## YEA6 (Mitochondrial nicotinamide adenine dinucleotide transporter 2), Saccharomyces cerevisiae [P39953]

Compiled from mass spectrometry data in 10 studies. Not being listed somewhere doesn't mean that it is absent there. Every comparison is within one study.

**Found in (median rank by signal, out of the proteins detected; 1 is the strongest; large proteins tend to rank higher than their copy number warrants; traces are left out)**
- cultured cells: #2300 of 3900 (6 studies, 1800 to 3000)

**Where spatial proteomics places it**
- mitochondrion: yeast cells

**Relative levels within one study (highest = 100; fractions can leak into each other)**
- fractions of cultured cells: ER membranes, Rtn1 immunoisolation 100, carbonate-washed membranes 32, crude membranes 16, whole 10

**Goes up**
- Saccharomyces cerevisiae chemostat cultures at dilution rate 0.2 per hour; nitrogen limitation (C/N 30) vs carbon limitation: 1.4-fold (n=2)

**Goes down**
- mitochondria isolated from Saccharomyces cerevisiae YPH499 cells; 37 °C vs 23 °C in wild type: 1.5-fold (n=4)

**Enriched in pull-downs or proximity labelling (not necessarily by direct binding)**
- streptavidin pull-downs of biotinylated proteins from isolated mitochondria of Saccharomyces cerevisiae; intermembrane space APEX vs no APEX, wild type: quantified only in WT IMS-APEX (n=4)